## Proteome of epididymal white adipose tissue from wild-type male mice on a high-fat diet (rows 1–266 of 4801)

Epididymal fat pads were taken from male wild-type C57BL/6J mice after 15 weeks on a 45% fat diet. These animals served as controls for mice lacking one copy of Mdm2 in adipose tissue. The tissue was denatured, mixed with a heavy-lysine-labelled adipose reference, digested with LysC and fractionated before mass spectrometry. The unlabelled signal from the wild-type tissue is what is ranked here.

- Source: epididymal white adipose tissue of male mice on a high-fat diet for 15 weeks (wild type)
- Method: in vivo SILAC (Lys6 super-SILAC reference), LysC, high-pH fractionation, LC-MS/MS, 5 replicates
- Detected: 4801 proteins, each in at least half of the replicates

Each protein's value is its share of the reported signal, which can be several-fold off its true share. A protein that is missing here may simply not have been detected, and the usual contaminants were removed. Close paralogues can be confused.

gene_name,protein_name,share (%),found_in
Alb,Albumin,6.9,5/5
Cavin1,Caveolae-associated protein 1,2.4,5/5
Fabp4,"Fatty acid-binding protein, adipocyte",2.3,5/5
Hba,Hemoglobin subunit alpha,2.3,5/5
Hbb-b1,Hemoglobin subunit beta-1,2,5/5
Ca3,Carbonic anhydrase 3,1.9,5/5
Actb,"Actin, cytoplasmic 1",1.4,5/5
Tf,Serotransferrin,1.3,5/5
Vim,Vimentin,1.3,5/5
Plin4,Perilipin-4,1,5/5
Anxa2,Annexin A2,0.93,5/5
Myh9,Myosin-9,0.77,5/5
Apoa1,Apolipoprotein A-I,0.73,5/5
Sptan1,"Spectrin alpha chain, non-erythrocytic 1",0.73,5/5
Cavin2,Caveolae-associated protein 2,0.66,5/5
Fasn,Fatty acid synthase,0.65,5/5
Hspa8,Heat shock cognate 71 kDa protein,0.63,5/5
Ehd2,EH domain-containing protein 2,0.57,5/5
Eno1,Alpha-enolase,0.54,5/5
Sptbn1,"Spectrin beta chain, non-erythrocytic 1",0.54,5/5
Eef1a1,Elongation factor 1-alpha 1,0.53,5/5
Lgals1,Galectin-1,0.5,5/5
Serpina1a,Alpha-1-antitrypsin 1-1,0.47,3/5
Anxa6,Annexin A6,0.46,5/5
Apoa4,Apolipoprotein A-IV,0.43,5/5
Ppia,Peptidyl-prolyl cis-trans isomerase A,0.43,5/5
H4c1,Histone H4,0.42,5/5
Gapdh,Glyceraldehyde-3-phosphate dehydrogenase,0.42,5/5
Anxa1,Annexin A1,0.41,5/5
Aldoa,Fructose-bisphosphate aldolase A,0.4,5/5
H3c2,Histone H3.2,0.39,4/5
Cav1,Caveolin-1,0.39,5/5
Vcl,Vinculin,0.38,5/5
Tpi1,Triosephosphate isomerase,0.37,5/5
Tln1,Talin-1,0.36,5/5
Pzp,Pregnancy zone protein,0.36,5/5
Hspa5,Endoplasmic reticulum chaperone BiP,0.36,5/5
Calr,Calreticulin,0.35,5/5
Serpina3k,Serine protease inhibitor A3K,0.34,5/5
Msn,Moesin,0.34,5/5
P4hb,Protein disulfide-isomerase,0.34,5/5
Lamc1,Laminin subunit gamma-1,0.32,5/5
Me1,NADP-dependent malic enzyme,0.32,5/5
Tubb4b,Tubulin beta-4B chain,0.31,5/5
Ywhag,14-3-3 protein gamma,0.31,5/5
Serpinh1,Serpin H1,0.31,5/5
Sncg,Gamma-synuclein,0.31,5/5
Flna,Filamin-A,0.3,5/5
Gpd1,"Glycerol-3-phosphate dehydrogenase [NAD(+)], cytoplasmic",0.3,5/5
Atp5f1a,"ATP synthase F(1) complex subunit alpha, mitochondrial",0.29,5/5
Hsp90b1,Endoplasmin,0.29,5/5
Tkt,Transketolase,0.29,5/5
Cfl1,Cofilin-1,0.29,5/5
Mug1,Murinoglobulin-1,0.29,5/5
Eef2,Elongation factor 2,0.28,5/5
Serpina1d,Alpha-1-antitrypsin 1-4,0.28,5/5
Plin1,Perilipin-1,0.28,5/5
Dbi,Acyl-CoA-binding protein,0.27,5/5
Myo1c,Unconventional myosin-Ic,0.27,5/5
Pdia3,Protein disulfide-isomerase A3,0.27,5/5
Krt8,"Keratin, type II cytoskeletal 8",0.27,5/5
Hspa9,"Stress-70 protein, mitochondrial",0.26,5/5
Mdh1,"Malate dehydrogenase, cytoplasmic",0.26,5/5
Anxa5,Annexin A5,0.26,5/5
Dcn,Decorin,0.25,5/5
Acsl1,Long-chain-fatty-acid--CoA ligase 1,0.25,5/5
Hp,Haptoglobin,0.25,5/5
Cd36,Platelet glycoprotein 4,0.24,5/5
H1-2,Histone H1.2,0.24,5/5
Ldha,L-lactate dehydrogenase A chain,0.24,5/5
Gc,Vitamin D-binding protein,0.24,5/5
Pgk1,Phosphoglycerate kinase 1,0.24,5/5
Fabp5,Fatty acid-binding protein 5,0.23,5/5
Hnrnpa2b1,Heterogeneous nuclear ribonucleoproteins A2/B1,0.23,5/5
Hsp90ab1,Heat shock protein HSP 90-beta,0.23,5/5
Tuba1b,Tubulin alpha-1B chain,0.23,5/5
H2ac20/Hist2h2aa1,Histone H2A type 2-C,0.23,5/5
Hspd1,"60 kDa heat shock protein, mitochondrial",0.23,5/5
Pfn1,Profilin-1,0.22,5/5
Aco2,"Aconitate hydratase, mitochondrial",0.22,5/5
Atp5f1b,"ATP synthase F(1) complex catalytic subunit beta, mitochondrial",0.22,5/5
Actc1,"Actin, alpha cardiac muscle 1",0.22,4/5
Mup1,Major urinary protein 1,0.21,5/5
Lamb1,Laminin subunit beta-1,0.21,5/5
Actn4,Alpha-actinin-4,0.21,5/5
Lmna,Prelamin-A/C,0.21,5/5
Glul,Glutamine synthetase,0.2,5/5
Idh1,Isocitrate dehydrogenase [NADP] cytoplasmic,0.2,5/5
Hist1h2bp/H2bc12/H2bc3/…,Histone H2B type 1-P,0.2,4/5
Epb41l2,Band 4.1-like protein 2,0.2,5/5
Prdx1,Peroxiredoxin-1,0.19,5/5
Cat,Catalase,0.19,5/5
Ces1d,Carboxylesterase 1D,0.19,5/5
Hpx,Hemopexin,0.19,5/5
Myh11,Myosin-11,0.19,5/5
Etfa,"Electron transfer flavoprotein subunit alpha, mitochondrial",0.19,5/5
Lum,Lumican,0.19,5/5
Tpm4,Tropomyosin alpha-4 chain,0.18,5/5
Prelp,Prolargin,0.18,5/5
Col6a1,Collagen alpha-1(VI) chain,0.18,5/5
S100a10,Protein S100-A10,0.18,5/5
Fga,Fibrinogen alpha chain,0.18,5/5
Gsn,Gelsolin,0.17,5/5
Nme2,Nucleoside diphosphate kinase B,0.17,5/5
Gdi2,Rab GDP dissociation inhibitor beta,0.17,5/5
C3,Complement C3,0.17,5/5
Pkm,Pyruvate kinase PKM,0.17,5/5
Aldh1a7,"Aldehyde dehydrogenase, cytosolic 1",0.17,5/5
Vcp,Transitional endoplasmic reticulum ATPase,0.17,5/5
S100a11,Protein S100-A11,0.17,5/5
Ywhab,14-3-3 protein beta/alpha,0.17,5/5
Lama4,Laminin subunit alpha-4,0.17,5/5
Arhgdia,Rho GDP-dissociation inhibitor 1,0.16,5/5
Col6a5,Collagen alpha-5(VI) chain,0.16,5/5
Gstm1,Glutathione S-transferase Mu 1,0.16,5/5
Ehd1,EH domain-containing protein 1,0.16,5/5
Ywhae,14-3-3 protein epsilon,0.16,5/5
Mdh2,"Malate dehydrogenase, mitochondrial",0.16,5/5
Fbn1,Fibrillin-1,0.15,5/5
Hadha,"Trifunctional enzyme subunit alpha, mitochondrial",0.15,5/5
Aldh1l1,Cytosolic 10-formyltetrahydrofolate dehydrogenase,0.15,5/5
Cyb5a,Cytochrome b5,0.15,5/5
Scp2,Sterol carrier protein 2,0.15,5/5
Ttr,Transthyretin,0.15,5/5
Aoc3,Amine oxidase [copper-containing] 3,0.15,5/5
Hnrnpa3,Heterogeneous nuclear ribonucleoprotein A3,0.15,5/5
Hsp90aa1,Heat shock protein HSP 90-alpha,0.15,5/5
Akr1b1,Aldo-keto reductase family 1 member B1,0.14,5/5
Gpi,Glucose-6-phosphate isomerase,0.14,5/5
Oxct1,"Succinyl-CoA:3-ketoacid coenzyme A transferase 1, mitochondrial",0.14,5/5
Ctsd,Cathepsin D,0.14,5/5
Crip1,Cysteine-rich protein 1,0.14,5/5
Gstm2,Glutathione S-transferase Mu 2,0.14,5/5
Fgg,Fibrinogen gamma chain,0.14,5/5
Rrbp1,Ribosome-binding protein 1,0.14,5/5
Pgd,"6-phosphogluconate dehydrogenase, decarboxylating",0.14,5/5
Sod1,Superoxide dismutase [Cu-Zn],0.14,5/5
Hspg2,Basement membrane-specific heparan sulfate proteoglycan core protein,0.14,5/5
H1-1,Histone H1.1,0.14,5/5
Rpl3,Large ribosomal subunit protein uL3,0.14,5/5
Acadl,"Long-chain specific acyl-CoA dehydrogenase, mitochondrial",0.14,5/5
Ttn,Titin,0.14,5/5
Pdia4,Protein disulfide-isomerase A4,0.13,5/5
Vdac1,Non-selective voltage-gated ion channel VDAC1,0.13,5/5
Rps3a,Small ribosomal subunit protein eS1,0.13,5/5
Flnb,Filamin-B,0.13,5/5
Lgals3,Galectin-3,0.13,5/5
Prdx5,"Peroxiredoxin-5, mitochondrial",0.13,5/5
Plec,Plectin,0.12,5/5
Immt,MICOS complex subunit Mic60,0.12,5/5
Acly,ATP-citrate synthase,0.12,5/5
Cltc,Clathrin heavy chain 1,0.12,5/5
Hsd17b4,Peroxisomal multifunctional enzyme type 2,0.12,5/5
Acadm,"Medium-chain specific acyl-CoA dehydrogenase, mitochondrial",0.12,5/5
Kng1,Kininogen-1,0.12,5/5
Phgdh,D-3-phosphoglycerate dehydrogenase,0.12,5/5
Gstz1,Maleylacetoacetate isomerase,0.12,5/5
Aldh2,"Aldehyde dehydrogenase, mitochondrial",0.12,5/5
Col6a2,Collagen alpha-2(VI) chain,0.12,5/5
Hadhb,"Trifunctional enzyme subunit beta, mitochondrial",0.12,5/5
Pc,"Pyruvate carboxylase, mitochondrial",0.12,5/5
Iqgap1,Ras GTPase-activating-like protein IQGAP1,0.12,5/5
Hmgb1,High mobility group protein B1,0.11,5/5
Ca2,Carbonic anhydrase 2,0.11,5/5
Mmut,"Methylmalonyl-CoA mutase, mitochondrial",0.11,5/5
Taldo1,Transaldolase,0.11,5/5
Aldh6a1,"Methylmalonate-semialdehyde/malonate-semialdehyde dehydrogenase [acylating], mitochondrial",0.11,5/5
Cavin3,Caveolae-associated protein 3,0.11,5/5
Cap1,Adenylyl cyclase-associated protein 1,0.11,5/5
Etfb,Electron transfer flavoprotein subunit beta,0.11,5/5
Serpinc1,Antithrombin-III,0.11,5/5
H1-0,Histone H1.0,0.11,5/5
Bgn,Biglycan,0.11,5/5
Rpl7a,Large ribosomal subunit protein eL8,0.11,5/5
Calm3/Calm2/Calm1/…,Calmodulin-3,0.11,5/5
Echs1,"Enoyl-CoA hydratase, mitochondrial",0.11,5/5
Prdx6,Peroxiredoxin-6,0.11,5/5
Lmnb1,Lamin-B1,0.11,5/5
Tagln2,Transgelin-2,0.1,5/5
Rps4x,Small ribosomal subunit protein eS4,0.1,5/5
Park7,Parkinson disease protein 7 homolog,0.1,5/5
Fgb,Fibrinogen beta chain,0.1,5/5
Postn,Periostin,0.1,5/5
Nid1,Nidogen-1,0.1,5/5
Hdlbp,Vigilin,0.1,5/5
Arpc2,Actin-related protein 2/3 complex subunit 2,0.1,5/5
Ppib,Peptidyl-prolyl cis-trans isomerase B,0.1,5/5
Dld,"Dihydrolipoyl dehydrogenase, mitochondrial",0.1,5/5
Ywhaz,14-3-3 protein zeta/delta,0.1,5/5
Tpm1,Tropomyosin alpha-1 chain,0.1,5/5
Map4,Microtubule-associated protein 4,0.099,5/5
Wdr1,WD repeat-containing protein 1,0.098,5/5
Hnrnpu,Heterogeneous nuclear ribonucleoprotein U,0.097,5/5
Glud1,"Glutamate dehydrogenase 1, mitochondrial",0.096,5/5
St13,Hsc70-interacting protein,0.095,5/5
Sod2,"Superoxide dismutase [Mn], mitochondrial",0.095,5/5
Pgam1,Phosphoglycerate mutase 1,0.093,5/5
Rpl4,Large ribosomal subunit protein uL4,0.093,5/5
Rps27a/Ubb/Ubc,Ubiquitin-ribosomal protein eS31 fusion protein,0.092,3/5
Rpl5,Large ribosomal subunit protein uL18,0.091,5/5
Ckm,Creatine kinase M-type,0.09,5/5
Rpl26,Large ribosomal subunit protein uL24,0.09,5/5
Rpl6,Large ribosomal subunit protein eL6,0.089,5/5
Rpl13a,Large ribosomal subunit protein uL13,0.089,5/5
Decr1,"2,4-dienoyl-CoA reductase [(3E)-enoyl-CoA-producing], mitochondrial",0.088,5/5
Rps9,Small ribosomal subunit protein uS4,0.088,5/5
Nid2,Nidogen-2,0.088,5/5
G6pdx,Glucose-6-phosphate 1-dehydrogenase X,0.088,5/5
Hspe1,"10 kDa heat shock protein, mitochondrial",0.087,5/5
Pgm1,Phosphoglucomutase-1,0.087,5/5
Atp5f1c,"ATP synthase F(1) complex subunit gamma, mitochondrial",0.086,5/5
Fkbp1a,Peptidyl-prolyl cis-trans isomerase FKBP1A,0.086,5/5
Pvalb,Parvalbumin alpha,0.086,5/5
Igkc,Immunoglobulin kappa constant,0.085,5/5
Dpysl2,Dihydropyrimidinase-related protein 2,0.085,5/5
Rpl21,Large ribosomal subunit protein eL21,0.085,5/5
Uqcrc2,"Cytochrome b-c1 complex subunit 2, mitochondrial",0.085,5/5
Rpl35a,Large ribosomal subunit protein eL33,0.084,5/5
Tgm2,Protein-glutamine gamma-glutamyltransferase 2,0.084,5/5
Rpl19,Large ribosomal subunit protein eL19,0.084,5/5
Ahsg,Alpha-2-HS-glycoprotein,0.083,5/5
Xdh,Xanthine dehydrogenase/oxidase,0.083,5/5
Fth1,Ferritin heavy chain,0.083,5/5
Rpl7,Large ribosomal subunit protein uL30,0.082,5/5
Rps8,Small ribosomal subunit protein eS8,0.082,5/5
Rpl29,Large ribosomal subunit protein eL29,0.082,5/5
Lcp1,Plastin-2,0.082,5/5
Serpina3m,Serine protease inhibitor A3M,0.081,5/5
Rpl8,Large ribosomal subunit protein uL2,0.081,5/5
Eef1d,Elongation factor 1-delta,0.08,5/5
Dync1h1,Cytoplasmic dynein 1 heavy chain 1,0.08,5/5
Idh3a,"Isocitrate dehydrogenase [NAD] subunit alpha, mitochondrial",0.08,5/5
Slc25a4,ADP/ATP translocase 1,0.079,5/5
Rps7,Small ribosomal subunit protein eS7,0.079,5/5
Hnrnpk,Heterogeneous nuclear ribonucleoprotein K,0.079,5/5
Tpm3,Tropomyosin alpha-3 chain,0.079,5/5
Tln2,Talin-2,0.079,5/5
Rplp0,Large ribosomal subunit protein uL10,0.078,5/5
Lama2,Laminin subunit alpha-2,0.077,5/5
Tuba1a,Tubulin alpha-1A chain,0.077,5/5
Serpinb6,Serpin B6,0.077,5/5
Acat1,"Acetyl-CoA acetyltransferase, mitochondrial",0.077,5/5
Hadh,"Hydroxyacyl-coenzyme A dehydrogenase, mitochondrial",0.076,5/5
Rps6,Small ribosomal subunit protein eS6,0.076,5/5
Cndp2,Cytosolic non-specific dipeptidase,0.075,5/5
Rpl37a,Large ribosomal subunit protein eL43,0.075,5/5
Plg,Plasminogen,0.075,5/5
Sdha,"Succinate dehydrogenase [ubiquinone] flavoprotein subunit, mitochondrial",0.075,5/5
Rtn1,Reticulon-1,0.075,5/5
Rps11,Small ribosomal subunit protein uS17,0.075,5/5
Acaa2,"3-ketoacyl-CoA thiolase, mitochondrial",0.074,5/5
Ak2,"Adenylate kinase 2, mitochondrial",0.074,5/5
S100a6,Protein S100-A6,0.074,5/5
Rpl13,Large ribosomal subunit protein eL13,0.074,5/5
Idh2,"Isocitrate dehydrogenase [NADP], mitochondrial",0.073,5/5
Stip1,Stress-induced-phosphoprotein 1,0.073,5/5
Rpl27a,Large ribosomal subunit protein uL15,0.073,5/5
Fh,"Fumarate hydratase, mitochondrial",0.071,5/5
Adh5,Alcohol dehydrogenase class-3,0.071,5/5
Col15a1,Collagen alpha-1(XV) chain,0.071,5/5
Eif5a/Eif5a2,Eukaryotic translation initiation factor 5A-1,0.07,5/5
Por,NADPH--cytochrome P450 reductase,0.07,5/5
Ctsb,Cathepsin B,0.07,5/5
Mcam,Cell surface glycoprotein MUC18,0.07,5/5
Capg,Macrophage-capping protein,0.07,5/5
Hspa4,Heat shock 70 kDa protein 4,0.07,5/5

Adipocyte proteins rank high, including the fatty-acid carrier FABP4, the caveolar proteins CAVIN1, CAVIN2 and caveolin-1, perilipin-4 and carbonic anhydrase 3. Lipogenic enzymes such as fatty acid synthase, malic enzyme 1 and glycerol-3-phosphate dehydrogenase also appear near the top. Adipose tissue is well perfused, so plasma and blood proteins (albumin, haemoglobin, transferrin, apolipoproteins A-I and A-IV, alpha-1-antitrypsin) make up much of the top of the list.